Mus musculus Protein-arginine deiminase type-4 (Padi4)

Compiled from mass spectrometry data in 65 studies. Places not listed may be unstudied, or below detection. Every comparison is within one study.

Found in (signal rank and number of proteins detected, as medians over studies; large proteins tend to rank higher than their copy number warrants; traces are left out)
peritoneal macrophages; no. 24 of 6800 (1 study)
peritoneal mast cells; no. 60 of 4700 (1 study)
peritoneal exudate cells; no. 70 of 4700 (1 study)
monocytic MDSCs; no. 110 of 1900 (1 study)
hepatoma cells; no. 230 of 8600 (1 study)
bone marrow neutrophils; no. 190 of 3700 (4 studies, 180 to 220)
Hoxb8-derived neutrophils; no. 220 of 3900 (1 study)
lung neutrophils; no. 240 of 4000 (2 studies, 110 to 370)
blood myeloid cells; no. 370 of 6000 (1 study)
synovial fluid; no. 330 of 2000 (1 study)
preosteoclasts; no. 590 of 5600 (1 study)
immortalized macrophages; no. 620 of 4900 (1 study)
lineage-negative bone marrow cells; no. 600 of 4000 (1 study)
blood basophils; no. 850 of 3700 (1 study)
bone marrow; no. 1000 of 4400 (4 studies, 510 to 4300)
AML cells; no. 1200 of 5600 (1 study)
bone marrow-derived macrophages; no. 1300 of 6100 (3 studies, 180 to 3200)
pelvis; no. 1400 of 6100 (1 study)
leukemia stem cells; no. 1400 of 6100 (2 studies, 320 to 2500)
forearm bone; no. 1500 of 6400 (1 study)
saliva; no. 1000 of 2700 (1 study)
Ba/F3 cells; no. 1300 of 3900 (2 studies, 1100 to 1400)
femur; no. 1700 of 6200 (1 study)
bone marrow monocytes; no. 1400 of 4100 (1 study)
calvaria; no. 1500 of 4600 (1 study)
kidney abscess (Mus musculus with Staphylococcus aureus); no. 1100 of 2100 (1 study)
hematopoietic stem cells; no. 970 of 1500 (3 studies, 810 to 2300)
EpH4 cells; no. 1100 of 1800 (1 study)
Hepa 1-6 cells; no. 1800 of 4500 (1 study)
bone marrow-derived dendritic cells; no. 1600 of 3200 (1 study)
natural killer cells; no. 2000 of 4600 (1 study)
RAW264.7 cells; no. 1600 of 2800 (1 study)
abscess interface (Mus musculus with Staphylococcus aureus); no. 1500 of 2200 (1 study)
colon epithelial cells; no. 2600 of 6200 (2 studies, 1200 to 3900)
LM3 cells; no. 2700 of 5800 (1 study)
lung; no. 3600 of 7300 (6 studies, 1500 to 4800)
bone marrow inflammatory monocytes; no. 3500 of 6700 (1 study)
MH22a cells; no. 3700 of 6300 (1 study)
spinal cord macrophages; no. 4500 of 8400 (1 study)
colon; no. 4600 of 8200 (2 studies, 3100 to 6200)
spleen; no. 5100 of 8100 (3 studies, 3700 to 5600)

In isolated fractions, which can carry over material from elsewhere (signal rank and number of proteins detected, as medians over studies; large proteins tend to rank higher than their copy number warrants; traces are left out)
bone marrow neutrophils, neutrophil extracellular traps; no. 220 of 4600 (1 study)
bone marrow neutrophils, neutrophil extracellular traps (Mus musculus with SFTS virus); no. 340 of 4200 (1 study)
embryonic stem cells, chromatin; no. 1300 of 7900 (1 study)

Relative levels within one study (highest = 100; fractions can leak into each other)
fractions of 4T1 cells: 2800 g pellet 100, small extracellular vesicles 82, large extracellular vesicles 24, blebbisomes 23, down to motile vesicles 10

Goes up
cortex of E15.5 mouse embryos | Yamanaka factor induction (i4F-NES) vs control | quantified only in Yamanaka factors (n=4)
Hoxb8-immortalized myeloid progenitors from C57BL/6 mice differentiated into macrophages in culture | CCDC134 knockout vs control sgRen | 1.8× (n=4)
neutrophils differentiated from mouse Hoxb8 cells for 4 days vs mouse Hoxb8 cell-derived progenitors, before differentiation | day 4 neutrophils vs day 0 progenitors, control cells | 680× (n=3)
lungs of adult mice with doxycycline-inducible Nedd4-2 deletion in lung epithelial cells and littermate controls | Nedd4-2 conditional knockout vs control, both on vehicle food | 2× (n=8)
purified monocytic myeloid-derived suppressor cells differentiated ex vivo from bone marrow of C57BL/6 mice vs ex vivo differentiated bone marrow-derived myeloid cells of C57BL/6 mice cultured in B16F0-MCSF conditioned medium | monocytic MDSC vs TAM | 2.6× (n=3)
spleen of C57BL/6J mice | 4 weeks vs 1 week of age | 1.9× (n=10)

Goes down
cytoplasmic fraction of bone marrow cells from INR leukemic mice co-cultured with bone marrow endothelial cells | Compound 27 Elovl1 inhibitor (5 days) vs vehicle | 1.5× (n=3)
membrane fraction of bone marrow cells from INR leukemic mice co-cultured with bone marrow endothelial cells | Compound 27 Elovl1 inhibitor (7 days) vs vehicle | 1.6× (n=3)
Ly6C-high CD11b-low monocytes (homeostatic osteoclast precursors) sorted from bone marrow of mice | chronic inflammation vs control, in CD11b-low precursors | 2.7× (n=4)
mouse embryonic fibroblasts and early iPSC colonies during reprogramming with Yamanaka factors | CYLD-deficient vs wild-type, day 4 of reprogramming | quantified only in WT day 4 (n=3)
mouse MH22a hepatoma cells | tirapazamine-resistant subline (kept in 5 µM tirapazamine) vs parental line | 2.3× (n=3)
back skin of adult mice | zileuton vs vehicle gel, both with imiquimod | 2.8× (n=6)
back skin of adult mice | cligosiban vs vehicle gel, both with imiquimod | 3.6× (n=6)
back skin of adult mice | anti-IL-17RA antibody vs vehicle gel, both with imiquimod | 3.4× (n=6)

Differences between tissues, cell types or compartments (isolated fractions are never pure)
extracellular vesicles from mouse 4T1 breast cancer cells | MoVes vs small EVs | 7.3× lower (n=3)
extracellular vesicles from mouse 4T1 breast cancer cells | MoVes vs large EVs | 2.8× lower (n=3)
Mus musculus bone marrow monocytes | CD11b-high vs CD11b-low precursors, both from control mice | 3× higher (n=4)
Mus musculus | abscess vs cortex, 4 days post infection | quantified only in Abscess 4 dpi (n=3)
Mus musculus | sorted mast cells vs total peritoneal exudate cells | 2.8× lower (n=6)